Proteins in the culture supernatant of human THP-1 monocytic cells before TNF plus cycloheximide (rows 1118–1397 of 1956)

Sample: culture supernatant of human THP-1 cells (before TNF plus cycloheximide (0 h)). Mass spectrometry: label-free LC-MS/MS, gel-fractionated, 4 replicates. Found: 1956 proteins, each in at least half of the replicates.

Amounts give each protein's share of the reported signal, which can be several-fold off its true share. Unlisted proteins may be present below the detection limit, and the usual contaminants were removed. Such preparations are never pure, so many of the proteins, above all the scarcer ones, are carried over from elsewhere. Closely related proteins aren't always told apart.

| Rank | Gene name | Protein | Amount (ppm) | Detected in | Annotated in |
| --- | --- | --- | --- | --- | --- |
| 1118 | PPP1R14B | Protein phosphatase 1 regulatory subunit 14B | 63 | 4/4 | cytoplasm |
| 1119 | BZW1 | eIF5-mimic protein 2 | 63 | 4/4 |  |
| 1120 | WDR12 | Ribosome biogenesis protein WDR12 | 63 | 4/4 | nucleus and nucleolus |
| 1121 | DTD1 | D-aminoacyl-tRNA deacylase 1 | 63 | 4/4 | nucleus and cytoplasm |
| 1122 | CSF1R | Macrophage colony-stimulating factor 1 receptor | 63 | 4/4 | cell membrane |
| 1123 | IPO11 | Importin-11 | 63 | 4/4 | cytoplasm and nucleus |
| 1124 | MAPRE2 | Microtubule-associated protein RP/EB family member 2 | 62 | 4/4 | cytoplasm and cytoskeleton |
| 1125 | STAT4 | Signal transducer and activator of transcription 4 | 62 | 3/4 | cytoplasm and nucleus |
| 1126 | THOP1 | Thimet oligopeptidase | 62 | 4/4 | cytoplasm |
| 1127 | RAB44 | Ras-related protein Rab-44 | 62 | 4/4 | cell membrane |
| 1128 | PGM1 | Phosphoglucomutase-1 | 62 | 4/4 | cytoplasm |
| 1129 | CDH2 | Cadherin-2 | 62 | 2/4 | cell membrane and sarcolemma |
| 1130 | UBA3 | NEDD8-activating enzyme E1 catalytic subunit | 62 | 4/4 |  |
| 1131 | SIAE | Sialate O-acetylesterase | 62 | 2/4 | lysosome and cytoplasm |
| 1132 | LZIC | Protein LZIC | 61 | 4/4 |  |
| 1133 | RALY | RNA-binding protein Raly | 61 | 4/4 | nucleus |
| 1134 | FRG1 | Protein FRG1 | 61 | 4/4 | nucleus and cajal body |
| 1135 | S100P | Protein S100-P | 61 | 4/4 | nucleus and cytoplasm |
| 1136 | LRRFIP1 | Leucine-rich repeat flightless-interacting protein 1 | 61 | 4/4 | nucleus and cytoplasm |
| 1137 | DPY30 | Protein dpy-30 homolog | 61 | 4/4 | nucleus and Golgi |
| 1138 | TBL1XR1 | F-box-like/WD repeat-containing protein TBL1XR1 | 61 | 4/4 | nucleus |
| 1139 | RENBP | N-acylglucosamine 2-epimerase | 61 | 4/4 |  |
| 1140 | ATG3 | Ubiquitin-like-conjugating enzyme ATG3 | 61 | 4/4 | cytoplasm |
| 1141 | USP15 | Ubiquitin carboxyl-terminal hydrolase 15 | 61 | 4/4 | cytoplasm and nucleus |
| 1142 | BDH2 | Dehydrogenase/reductase SDR family member 6 | 61 | 4/4 | cytoplasm |
| 1143 | LARP7 | La-related protein 7 | 61 | 3/4 | nucleus and nucleoplasm |
| 1144 | ARAP2 | Arf-GAP with Rho-GAP domain, ANK repeat and PH domain-containing protein 2 | 61 | 4/4 | cytoplasm |
| 1145 | ECM1 | Extracellular matrix protein 1 | 61 | 4/4 | secreted and extracellular space |
| 1146 | INPP1 | Inositol polyphosphate 1-phosphatase | 61 | 4/4 |  |
| 1147 | SLC38A2 | Sodium-coupled neutral amino acid symporter 2 | 61 | 3/4 | cell membrane |
| 1148 | ALDH9A1 | 4-trimethylaminobutyraldehyde dehydrogenase | 61 | 4/4 | cytoplasm and cytosol |
| 1149 | UXT | Protein UXT | 61 | 3/4 | cytoplasm and nucleus |
| 1150 | BAG1 | BAG family molecular chaperone regulator 1 | 61 | 4/4 | nucleus and cytoplasm |
| 1151 | APIP | Methylthioribulose-1-phosphate dehydratase | 60 | 4/4 | cytoplasm |
| 1152 | TARDBP | TAR DNA-binding protein 43 | 60 | 4/4 | nucleus and cytoplasm |
| 1153 | SF3B2 | Splicing factor 3B subunit 2 | 60 | 4/4 | nucleus |
| 1154 | BCAS2 | Pre-mRNA-splicing factor SPF27 | 60 | 4/4 | nucleus and nucleolus |
| 1155 | PRPSAP2 | Phosphoribosyl pyrophosphate synthase-associated protein 2 | 60 | 4/4 |  |
| 1156 | PSMB6 | Proteasome subunit beta type-6 | 60 | 4/4 | cytoplasm and nucleus |
| 1157 | SMC4 | Structural maintenance of chromosomes protein 4 | 60 | 4/4 | nucleus and cytoplasm |
| 1158 | RAE1 | mRNA export factor RAE1 | 60 | 4/4 | cytoplasm and nucleus |
| 1159 | PLD4 | 5'-3' exonuclease PLD4 | 59 | 3/4 | endoplasmic reticulum and Golgi |
| 1160 | QARS1 | Glutamine--tRNA ligase | 59 | 4/4 | cytoplasm and cytosol |
| 1161 | DDX3X | ATP-dependent RNA helicase DDX3X | 59 | 4/4 | cell membrane and nucleus |
| 1162 | MTHFD2 | Bifunctional methylenetetrahydrofolate dehydrogenase/cyclohydrolase, mitochondrial | 59 | 3/4 | mitochondrion |
| 1163 | VPS35 | Vacuolar protein sorting-associated protein 35 | 59 | 4/4 | cytoplasm and membrane |
| 1164 | CAPN1 | Calpain-1 catalytic subunit | 59 | 4/4 | cytoplasm and cell membrane |
| 1165 | SNRPB2 | U2 small nuclear ribonucleoprotein B'' | 59 | 4/4 | nucleus |
| 1166 | SEPTIN11 | Septin-11 | 59 | 4/4 | cytoplasm and cytoskeleton |
| 1167 | PRPSAP1 | Phosphoribosyl pyrophosphate synthase-associated protein 1 | 58 | 4/4 |  |
| 1168 | LAMC1 | Laminin subunit gamma-1 | 58 | 4/4 | secreted and extracellular space |
| 1169 | HYPK | Huntingtin-interacting protein K | 58 | 4/4 | nucleus and cytoplasm |
| 1170 | HDAC2 | Histone deacetylase 2 | 58 | 4/4 | nucleus and cytoplasm |
| 1171 | ADRM1 | Proteasomal ubiquitin receptor ADRM1 | 58 | 4/4 | cytoplasm and nucleus |
| 1172 | POLR2B | DNA-directed RNA polymerase II subunit RPB2 | 58 | 4/4 | nucleus |
| 1173 | MRC2 | C-type mannose receptor 2 | 58 | 4/4 | membrane |
| 1174 | LAGE3 | EKC/KEOPS complex subunit LAGE3 | 58 | 4/4 | cytoplasm and nucleus |
| 1175 | SNRPD3 | Small nuclear ribonucleoprotein Sm D3 | 57 | 4/4 | cytoplasm and cytosol |
| 1176 | NR2C2AP | Nuclear receptor 2C2-associated protein | 57 | 4/4 | nucleus |
| 1177 | NMI | N-myc-interactor | 57 | 4/4 | cytoplasm and nucleus |
| 1178 | GRN | Progranulin | 57 | 4/4 | secreted and lysosome |
| 1179 | TYMS | Thymidylate synthase | 57 | 4/4 | nucleus and cytoplasm |
| 1180 | PPP2R2A | Serine/threonine-protein phosphatase 2A 55 kDa regulatory subunit B alpha isoform | 57 | 4/4 |  |
| 1181 | CD109 | CD109 antigen | 57 | 4/4 | cell membrane |
| 1182 | MTREX | Exosome RNA helicase MTR4 | 57 | 4/4 | nucleus and nucleoplasm |
| 1183 | DBN1 | Drebrin | 57 | 4/4 | cytoplasm and cell projection |
| 1184 | PTRHD1 | Putative peptidyl-tRNA hydrolase PTRHD1 | 57 | 4/4 |  |
| 1185 | GINS1 | DNA replication complex GINS protein PSF1 | 57 | 4/4 | nucleus and chromosome |
| 1186 | SF3B1 | Splicing factor 3B subunit 1 | 56 | 4/4 | nucleus |
| 1187 | PITHD1 | PITH domain-containing protein 1 | 56 | 4/4 | cytoplasm |
| 1188 | COMMD9 | COMM domain-containing protein 9 | 56 | 4/4 | nucleus and cytoplasmic vesicle |
| 1189 | PSMG4 | Proteasome assembly chaperone 4 | 56 | 4/4 |  |
| 1190 | PM20D2 | Xaa-Arg dipeptidase | 56 | 4/4 |  |
| 1191 | SRRT | Serrate RNA effector molecule homolog | 56 | 4/4 | nucleus and nucleoplasm |
| 1192 | TTC1 | Tetratricopeptide repeat protein 1 | 56 | 4/4 |  |
| 1193 | POLR2D | DNA-directed RNA polymerase II subunit RPB4 | 55 | 4/4 | nucleus |
| 1194 | VPS25 | Vacuolar protein-sorting-associated protein 25 | 55 | 2/4 | cytoplasm and endosome membrane |
| 1195 | VASP | Vasodilator-stimulated phosphoprotein | 55 | 4/4 | cytoplasm and cytoskeleton |
| 1196 | MIX23 | Protein MIX23 | 55 | 4/4 |  |
| 1197 | BOLA2 | BolA-like protein 2 | 55 | 4/4 | cytoplasm and nucleus |
| 1198 | GFUS | GDP-L-fucose synthase | 55 | 4/4 |  |
| 1199 | PLRG1 | Pleiotropic regulator 1 | 55 | 4/4 | nucleus |
| 1200 | TRIP13 | Pachytene checkpoint protein 2 homolog | 55 | 4/4 |  |
| 1201 | PDAP1 | 28 kDa heat- and acid-stable phosphoprotein | 54 | 4/4 |  |
| 1202 | CIAPIN1 | Anamorsin | 54 | 3/4 | cytoplasm and nucleus |
| 1203 | GLRX | Glutaredoxin-1 | 54 | 4/4 | cytoplasm |
| 1204 | DHX15 | ATP-dependent RNA helicase DHX15 | 54 | 4/4 | nucleus and nucleolus |
| 1205 | DDAH1 | N(G),N(G)-dimethylarginine dimethylaminohydrolase 1 | 54 | 4/4 |  |
| 1206 | HIBADH | 3-hydroxyisobutyrate dehydrogenase, mitochondrial | 54 | 4/4 | mitochondrion |
| 1207 | FBXO22 | F-box only protein 22 | 54 | 4/4 | cytoplasm and nucleus |
| 1208 | RUVBL2 | RuvB-like 2 | 53 | 4/4 | nucleus and nucleoplasm |
| 1209 | MYO1F | Unconventional myosin-If | 53 | 4/4 |  |
| 1210 | LZTFL1 | Leucine zipper transcription factor-like protein 1 | 53 | 4/4 | cytoplasm |
| 1211 | PDXP | Chronophin | 53 | 3/4 | cytoplasm and cytosol |
| 1212 | BCAT1 | Branched-chain-amino-acid aminotransferase, cytosolic | 53 | 4/4 | cytoplasm |
| 1213 | ZG16B | Pancreatic adenocarcinoma up-regulated factor | 53 | 3/4 | secreted and cytoplasm |
| 1214 | ACAA1 | 3-ketoacyl-CoA thiolase, peroxisomal | 53 | 4/4 | peroxisome |
| 1215 | CSNK2A2 | Casein kinase II subunit alpha' | 53 | 4/4 | nucleus and cytoplasm |
| 1216 | CTSH | Pro-cathepsin H | 52 | 4/4 | lysosome |
| 1217 | ANXA7 | Annexin A7 | 52 | 3/4 |  |
| 1218 | DNAJA2 | DnaJ homolog subfamily A member 2 | 52 | 3/4 | membrane |
| 1219 | NUCKS1 | Nuclear ubiquitous casein and cyclin-dependent kinase substrate 1 | 52 | 4/4 | nucleus and chromosome |
| 1220 | PCYT2 | Ethanolamine-phosphate cytidylyltransferase | 52 | 4/4 |  |
| 1221 | SCLY | Selenocysteine lyase | 52 | 4/4 | cytoplasm and cytosol |
| 1222 | CPSF7 | Cleavage and polyadenylation specificity factor subunit 7 | 52 | 4/4 | nucleus and cytoplasm |
| 1223 | ATP5MF | ATP synthase F(0) complex subunit f, mitochondrial | 52 | 3/4 | mitochondrion |
| 1224 | CORO7 | Coronin-7 | 52 | 4/4 | Golgi and cytoplasmic vesicle |
| 1225 | USP14 | Ubiquitin carboxyl-terminal hydrolase 14 | 51 | 4/4 | cytoplasm and cell membrane |
| 1226 | PDCD4 | Programmed cell death protein 4 | 51 | 3/4 | nucleus and cytoplasm |
| 1227 | CHRAC1 | Chromatin accessibility complex protein 1 | 51 | 4/4 | nucleus |
| 1228 | SDHA | Succinate dehydrogenase [ubiquinone] flavoprotein subunit, mitochondrial | 51 | 3/4 | mitochondrion |
| 1229 | HNRNPUL2 | Heterogeneous nuclear ribonucleoprotein U-like protein 2 | 51 | 4/4 | nucleus |
| 1230 | COL6A3 | Collagen alpha-3(VI) chain | 51 | 4/4 | secreted and extracellular space |
| 1231 | MICAL1 | [F-actin]-monooxygenase MICAL1 | 51 | 4/4 | cytoplasm and cytoskeleton |
| 1232 | GNS | N-acetylglucosamine-6-sulfatase | 51 | 4/4 | lysosome |
| 1233 | LAP3 | Cytosol aminopeptidase | 51 | 4/4 | cytoplasm |
| 1234 | RPL13 | Large ribosomal subunit protein eL13 | 51 | 4/4 | cytoplasm |
| 1235 | RET | Proto-oncogene tyrosine-protein kinase receptor Ret | 51 | 3/4 | cell membrane and endosome membrane |
| 1236 | SCAF11 | Protein SCAF11 | 50 | 4/4 | nucleus |
| 1237 | AP2S1 | AP-2 complex subunit sigma | 50 | 3/4 | cell membrane and membrane |
| 1238 | PNPO | Pyridoxine-5'-phosphate oxidase | 50 | 4/4 |  |
| 1239 | TST | Thiosulfate sulfurtransferase | 50 | 4/4 | mitochondrion |
| 1240 | POLR2E | DNA-directed RNA polymerases I, II, and III subunit RPABC1 | 50 | 4/4 | nucleus and nucleolus |
| 1241 | RRBP1 | Ribosome-binding protein 1 | 50 | 4/4 | endoplasmic reticulum |
| 1242 | USO1 | General vesicular transport factor p115 | 50 | 4/4 | cytoplasm and cytosol |
| 1243 | SCAMP3 | Secretory carrier-associated membrane protein 3 | 50 | 4/4 | membrane |
| 1244 | CLNS1A | Methylosome subunit pICln | 50 | 3/4 | cytoplasm and cytosol |
| 1245 | RAB6A | Ras-related protein Rab-6A | 50 | 4/4 | Golgi and cytoplasmic vesicle |
| 1246 | ZC3H7B | Zinc finger CCCH domain-containing protein 7B | 50 | 3/4 | nucleus |
| 1247 | HCFC1 | Host cell factor 1 | 50 | 3/4 | cytoplasm and nucleus |
| 1248 | IMPA2 | Inositol monophosphatase 2 | 49 | 4/4 | cytoplasm |
| 1249 | TIMM8B | Mitochondrial import inner membrane translocase subunit Tim8 B | 49 | 3/4 | mitochondrion |
| 1250 | ATP6V1A | V-type proton ATPase catalytic subunit A | 49 | 4/4 | cytoplasm and cytosol |
| 1251 | ALAD | Delta-aminolevulinic acid dehydratase | 49 | 4/4 | cytoplasm and cytosol |
| 1252 | ITGA4 | Integrin alpha-4 | 49 | 3/4 | membrane |
| 1253 | SNF8 | Vacuolar-sorting protein SNF8 | 49 | 4/4 | cytoplasm and endosome membrane |
| 1254 | KPNA4 | Importin subunit alpha-3 | 49 | 4/4 | cytoplasm and nucleus |
| 1255 | H2BC15/H2BC13/H2BC9/… | Histone H2B type 1-N | 48 | 4/4 | nucleus and chromosome |
| 1256 | ACTR1B | Beta-centractin | 48 | 4/4 | cytoplasm and cytoskeleton |
| 1257 | PCBD1 | Pterin-4-alpha-carbinolamine dehydratase | 48 | 4/4 | cytoplasm and nucleus |
| 1258 | PDCL3 | Phosducin-like protein 3 | 48 | 4/4 | cytoplasm and perinuclear region |
| 1259 | CLSTN2 | Calsyntenin-2 | 48 | 4/4 | postsynaptic cell membrane and endoplasmic reticulum |
| 1260 | CSTF1 | Cleavage stimulation factor subunit 1 | 48 | 4/4 | nucleus |
| 1261 | MRPL49 | Large ribosomal subunit protein mL49 | 48 | 4/4 | mitochondrion |
| 1262 | CELF2 | CUGBP Elav-like family member 2 | 48 | 4/4 | nucleus and cytoplasm |
| 1263 | GPC4 | Glypican-4 | 48 | 4/4 | cell membrane and secreted |
| 1264 | IPO9 | Importin-9 | 47 | 4/4 | cytoplasm and nucleus |
| 1265 | NAMPT | Nicotinamide phosphoribosyltransferase | 47 | 3/4 | nucleus and cytoplasm |
| 1266 | KDM1A | Lysine-specific histone demethylase 1A | 47 | 4/4 | nucleus and chromosome |
| 1267 | GMPPB | Mannose-1-phosphate guanylyltransferase catalytic subunit beta | 47 | 4/4 | cytoplasm |
| 1268 | METAP1 | Methionine aminopeptidase 1 | 47 | 4/4 | cytoplasm |
| 1269 | HSD17B4 | Peroxisomal multifunctional enzyme type 2 | 47 | 4/4 | peroxisome |
| 1270 | VPS26B | Vacuolar protein sorting-associated protein 26B | 47 | 4/4 | cytoplasm and membrane |
| 1271 | GCDH | Glutaryl-CoA dehydrogenase, mitochondrial | 47 | 4/4 | mitochondrion |
| 1272 | RANBP2 | E3 SUMO-protein ligase RanBP2 | 47 | 4/4 | nucleus and nuclear pore complex |
| 1273 | ZNG1A/ZNG1B/ZNG1E/… | Zinc-regulated GTPase metalloprotein activator 1A | 46 | 4/4 | nucleus |
| 1274 | PGPEP1 | Pyroglutamyl-peptidase 1 | 46 | 3/4 | cytoplasm |
| 1275 | UBE2S | Ubiquitin-conjugating enzyme E2 S | 46 | 4/4 |  |
| 1276 | PMPCB | Mitochondrial-processing peptidase subunit beta | 46 | 4/4 | mitochondrion |
| 1277 | PUF60 | Poly(U)-binding-splicing factor PUF60 | 46 | 4/4 | nucleus |
| 1278 | DNM2 | Dynamin-2 | 46 | 4/4 | cytoplasm and cytoskeleton |
| 1279 | OXSM | 3-oxoacyl-[acyl-carrier-protein] synthase, mitochondrial | 46 | 4/4 | mitochondrion |
| 1280 | GINS4 | DNA replication complex GINS protein SLD5 | 46 | 3/4 | nucleus and chromosome |
| 1281 | AQR | RNA helicase aquarius | 46 | 4/4 | nucleus and nucleoplasm |
| 1282 | DYNLT1 | Dynein light chain Tctex-type 1 | 46 | 3/4 | Golgi and cytoplasm |
| 1283 | RPRD1B | Regulation of nuclear pre-mRNA domain-containing protein 1B | 45 | 3/4 | nucleus |
| 1284 | COMT | Catechol O-methyltransferase | 45 | 4/4 | cytoplasm and cell membrane |
| 1285 | KCTD12 | BTB/POZ domain-containing protein KCTD12 | 45 | 4/4 | presynaptic cell membrane and postsynaptic cell membrane |
| 1286 | CHORDC1 | Cysteine and histidine-rich domain-containing protein 1 | 45 | 4/4 |  |
| 1287 | SLC25A3 | Solute carrier family 25 member 3 | 45 | 3/4 | mitochondrion |
| 1288 | VDAC2 | Non-selective voltage-gated ion channel VDAC2 | 45 | 4/4 | mitochondrion and membrane |
| 1289 | TPD52 | Tumor protein D52 | 45 | 4/4 |  |
| 1290 | NME3 | Nucleoside diphosphate kinase 3 | 45 | 3/4 | mitochondrion and cytoplasm |
| 1291 | UPF1 | Regulator of nonsense transcripts 1 | 44 | 4/4 | cytoplasm and p-body |
| 1292 | PRCP | Lysosomal Pro-X carboxypeptidase | 44 | 4/4 | lysosome |
| 1293 | VRK1 | Serine/threonine-protein kinase VRK1 | 44 | 3/4 | nucleus and cytoplasm |
| 1294 | MANBA | Beta-mannosidase | 44 | 4/4 | lysosome |
| 1295 | EPS15 | Epidermal growth factor receptor substrate 15 | 44 | 4/4 | cytoplasm and cell membrane |
| 1296 | LMNB2 | Lamin-B2 | 44 | 4/4 | nucleus |
| 1297 | DCTN2 | Dynactin subunit 2 | 44 | 4/4 | cytoplasm and cytoskeleton |
| 1298 | DPP9 | Dipeptidyl peptidase 9 | 44 | 4/4 | cytoplasm and cytosol |
| 1299 | SARNP | SAP domain-containing ribonucleoprotein | 44 | 4/4 | nucleus |
| 1300 | HEBP1 | Heme-binding protein 1 | 44 | 3/4 | cytoplasm |
| 1301 | RBM39 | RNA-binding protein 39 | 44 | 4/4 | nucleus |
| 1302 | LUC7L2 | Putative RNA-binding protein Luc7-like 2 | 44 | 4/4 | nucleus and nucleoplasm |
| 1303 | SRA1 | Steroid receptor RNA activator 1 | 44 | 4/4 | nucleus and cytoplasm |
| 1304 | SNAP23 | Synaptosomal-associated protein 23 | 44 | 4/4 | cell membrane and synapse |
| 1305 | SNRNP40 | U5 small nuclear ribonucleoprotein 40 kDa protein | 44 | 4/4 | nucleus |
| 1306 | ADA | Adenosine deaminase | 43 | 3/4 | cell membrane and cell junction |
| 1307 | TMED2 | Transmembrane emp24 domain-containing protein 2 | 43 | 3/4 | cytoplasmic vesicle membrane and cytoplasmic vesicle |
| 1308 | MTDH | Protein LYRIC | 43 | 4/4 | endoplasmic reticulum and nucleus |
| 1309 | COCH | Cochlin | 43 | 4/4 | secreted and extracellular space |
| 1310 | PTPN6 | Tyrosine-protein phosphatase non-receptor type 6 | 43 | 4/4 | cytoplasm and nucleus |
| 1311 | RCN2 | Reticulocalbin-2 | 42 | 4/4 | endoplasmic reticulum |
| 1312 | GNAS | Guanine nucleotide-binding protein G(s) subunit alpha isoforms short | 42 | 4/4 | cell membrane |
| 1313 | EIF2B2 | Translation initiation factor eIF2B subunit beta | 42 | 3/4 | cytoplasm and cytosol |
| 1314 | SLC3A2 | Amino acid transporter heavy chain SLC3A2 | 42 | 4/4 | apical cell membrane and cell membrane |
| 1315 | C1QTNF3 | Complement C1q tumor necrosis factor-related protein 3 | 42 | 3/4 | secreted |
| 1316 | THBS1 | Thrombospondin-1 | 42 | 4/4 | secreted and cell surface |
| 1317 | CPVL | Probable serine carboxypeptidase CPVL | 42 | 4/4 |  |
| 1318 | VPS36 | Vacuolar protein-sorting-associated protein 36 | 42 | 4/4 | cytoplasm and endosome |
| 1319 | HNMT | Histamine N-methyltransferase | 42 | 4/4 | cytoplasm |
| 1320 | SRPRA | Signal recognition particle receptor subunit alpha | 42 | 4/4 | endoplasmic reticulum |
| 1321 | DAD1 | Dolichyl-diphosphooligosaccharide--protein glycosyltransferase subunit DAD1 | 42 | 3/4 | endoplasmic reticulum |
| 1322 | SUB1 | Activated RNA polymerase II transcriptional coactivator p15 | 42 | 4/4 | nucleus |
| 1323 | ATRN | Attractin | 42 | 4/4 | cell membrane and secreted |
| 1324 | RABIF | Guanine nucleotide exchange factor MSS4 | 42 | 3/4 |  |
| 1325 | THBS4 | Thrombospondin-4 | 42 | 4/4 | endoplasmic reticulum and sarcoplasmic reticulum |
| 1326 | ARHGAP45 | Rho GTPase-activating protein 45 | 42 | 4/4 | cytoplasm and cell projection |
| 1327 | CNOT7 | CCR4-NOT transcription complex subunit 7 | 42 | 4/4 | nucleus and cytoplasm |
| 1328 | REXO2 | Oligoribonuclease, mitochondrial | 42 | 4/4 | mitochondrion and cytoplasm |
| 1329 | YBX3 | Y-box-binding protein 3 | 41 | 3/4 | cytoplasm and nucleus |
| 1330 | NIBAN1 | Protein Niban 1 | 41 | 4/4 | cytoplasm and membrane |
| 1331 | RAB18 | Ras-related protein Rab-18 | 41 | 4/4 | endoplasmic reticulum and Golgi |
| 1332 | COPS5 | COP9 signalosome complex subunit 5 | 41 | 3/4 | cytoplasm and cytosol |
| 1333 | EFEMP1 | EGF-containing fibulin-like extracellular matrix protein 1 | 41 | 3/4 | secreted and extracellular space |
| 1334 | MARCKS | Myristoylated alanine-rich C-kinase substrate | 41 | 4/4 | cell membrane and cytoplasm |
| 1335 | DIS3 | Exosome complex exonuclease RRP44 | 41 | 4/4 | cytoplasm and nucleus |
| 1336 | MCFD2 | Multiple coagulation factor deficiency protein 2 | 40 | 4/4 | endoplasmic reticulum and Golgi |
| 1337 | DEK | Protein DEK | 40 | 4/4 | nucleus |
| 1338 | AIFM1 | Apoptosis-inducing factor 1, mitochondrial | 40 | 4/4 | mitochondrion and cytoplasm |
| 1339 | PPM1B | Protein phosphatase 1B | 40 | 3/4 | cytoplasm and cytosol |
| 1340 | SNX2 | Sorting nexin-2 | 40 | 4/4 | early endosome membrane and cell projection |
| 1341 | SPTBN1 | Spectrin beta chain, non-erythrocytic 1 | 40 | 4/4 | cytoplasm and cytoskeleton |
| 1342 | SMARCC2 | SWI/SNF complex subunit SMARCC2 | 40 | 4/4 | nucleus |
| 1343 | ALDH2 | Aldehyde dehydrogenase, mitochondrial | 40 | 4/4 | mitochondrion |
| 1344 | EXOSC8 | Exosome complex component RRP43 | 40 | 4/4 | cytoplasm and nucleus |
| 1345 | UMPS | Uridine 5'-monophosphate synthase | 40 | 3/4 |  |
| 1346 | SRSF9 | Serine/arginine-rich splicing factor 9 | 40 | 3/4 | nucleus |
| 1347 | POLDIP2 | Polymerase delta-interacting protein 2 | 40 | 4/4 | mitochondrion and nucleus |
| 1348 | ATP6V1B2 | V-type proton ATPase subunit B, brain isoform | 40 | 4/4 | apical cell membrane and melanosome |
| 1349 | TMOD3 | Tropomodulin-3 | 40 | 4/4 | cytoplasm and cytoskeleton |
| 1350 | MSH2 | DNA mismatch repair protein Msh2 | 40 | 3/4 | nucleus and chromosome |
| 1351 | EPB41L2 | Band 4.1-like protein 2 | 40 | 4/4 | cytoplasm and cytoskeleton |
| 1352 | SUPT6H | Transcription elongation factor SPT6 | 40 | 4/4 | nucleus |
| 1353 | GTSF1 | Gametocyte-specific factor 1 | 40 | 4/4 | cytoplasm |
| 1354 | DNPEP | Aspartyl aminopeptidase | 40 | 4/4 | cytoplasm |
| 1355 | LACTB2 | Endoribonuclease LACTB2 | 39 | 4/4 | mitochondrion |
| 1356 | MYO6 | Unconventional myosin-VI | 39 | 4/4 | Golgi and nucleus |
| 1357 | RIPK1 | Receptor-interacting serine/threonine-protein kinase 1 | 39 | 2/4 | cytoplasm and cell membrane |
| 1358 | UBA7 | Ubiquitin-like modifier-activating enzyme 7 | 39 | 4/4 | cytoplasm and nucleus |
| 1359 | TOP2B | DNA topoisomerase 2-beta | 39 | 4/4 | nucleus and nucleolus |
| 1360 | POLR1C | DNA-directed RNA polymerases I and III subunit RPAC1 | 39 | 4/4 | nucleus and nucleolus |
| 1361 | TRA2A | Transformer-2 protein homolog alpha | 39 | 4/4 | nucleus |
| 1362 | UNC45A | Protein unc-45 homolog A | 39 | 4/4 | cytoplasm and perinuclear region |
| 1363 | DFFA | DNA fragmentation factor subunit alpha | 39 | 4/4 | cytoplasm |
| 1364 | EVL | Ena/VASP-like protein | 39 | 4/4 | cytoplasm and cytoskeleton |
| 1365 | DDX17 | Probable ATP-dependent RNA helicase DDX17 | 38 | 4/4 | nucleus and nucleolus |
| 1366 | GFM1 | Elongation factor G, mitochondrial | 38 | 2/4 | mitochondrion |
| 1367 | SMARCB1 | SWI/SNF-related matrix-associated actin-dependent regulator of chromatin subfamily B member 1 | 38 | 4/4 | nucleus |
| 1368 | INPP5D | Phosphatidylinositol 3,4,5-trisphosphate 5-phosphatase 1 | 38 | 4/4 | cytoplasm and cell membrane |
| 1369 | HADHB | Trifunctional enzyme subunit beta, mitochondrial | 38 | 4/4 | mitochondrion and endoplasmic reticulum |
| 1370 | SNRNP70 | U1 small nuclear ribonucleoprotein 70 kDa | 38 | 4/4 | nucleus and nucleoplasm |
| 1371 | RRM2 | Ribonucleoside-diphosphate reductase subunit M2 | 38 | 4/4 | cytoplasm and nucleus |
| 1372 | PTPN7 | Tyrosine-protein phosphatase non-receptor type 7 | 38 | 3/4 | cytoplasm and cytoskeleton |
| 1373 | NUMA1 | Nuclear mitotic apparatus protein 1 | 38 | 4/4 | nucleus and nucleoplasm |
| 1374 | HDLBP | Vigilin | 38 | 4/4 | cytoplasm and nucleus |
| 1375 | EMILIN2 | EMILIN-2 | 38 | 4/4 | secreted and extracellular space |
| 1376 | MAP2K1 | Dual specificity mitogen-activated protein kinase kinase 1 | 38 | 3/4 | cytoplasm and cytoskeleton |
| 1377 | SEH1L | Nucleoporin SEH1 | 38 | 4/4 | chromosome and centromere |
| 1378 | IDH3G | Isocitrate dehydrogenase [NAD] subunit gamma, mitochondrial | 38 | 4/4 | mitochondrion |
| 1379 | LRPAP1 | Alpha-2-macroglobulin receptor-associated protein | 38 | 4/4 | rough endoplasmic reticulum lumen and endoplasmic reticulum |
| 1380 | SMARCC1 | SWI/SNF complex subunit SMARCC1 | 38 | 4/4 | nucleus and cytoplasm |
| 1381 | NAXD | ATP-dependent (S)-NAD(P)H-hydrate dehydratase | 38 | 4/4 | mitochondrion |
| 1382 | M6PR | Cation-dependent mannose-6-phosphate receptor | 38 | 4/4 | lysosome |
| 1383 | TBCD | Tubulin-specific chaperone D | 38 | 4/4 | cell junction and tight junction |
| 1384 | KNTC1 | Kinetochore-associated protein 1 | 38 | 4/4 | cytoplasm and nucleus |
| 1385 | SNX12 | Sorting nexin-12 | 37 | 4/4 | membrane |
| 1386 | CYB5R2 | NADH-cytochrome b5 reductase 2 | 37 | 3/4 |  |
| 1387 | GAMT | Guanidinoacetate N-methyltransferase | 37 | 4/4 |  |
| 1388 | MT-CO2 | Cytochrome c oxidase subunit 2 | 37 | 4/4 | mitochondrion |
| 1389 | STAT3 | Signal transducer and activator of transcription 3 | 37 | 4/4 | cytoplasm and nucleus |
| 1390 | PCNP | PEST proteolytic signal-containing nuclear protein | 37 | 4/4 | nucleus |
| 1391 | CDK5 | Cyclin-dependent kinase 5 | 37 | 3/4 | cytoplasm and nucleus |
| 1392 | MAP4 | Microtubule-associated protein 4 | 37 | 4/4 | cytoplasm and cytoskeleton |
| 1393 | SCRN3 | Secernin-3 | 37 | 3/4 |  |
| 1394 | AP1S2 | AP-1 complex subunit sigma-2 | 37 | 4/4 | Golgi and cytoplasmic vesicle membrane |
| 1395 | AP3B1 | AP-3 complex subunit beta-1 | 36 | 3/4 | cytoplasmic vesicle and clathrin-coated vesicle membrane |
| 1396 | SNAPIN | SNARE-associated protein Snapin | 36 | 4/4 | membrane and cytoplasm |
| 1397 | CHMP5 | Charged multivesicular body protein 5 | 36 | 4/4 | cytoplasm and cytosol |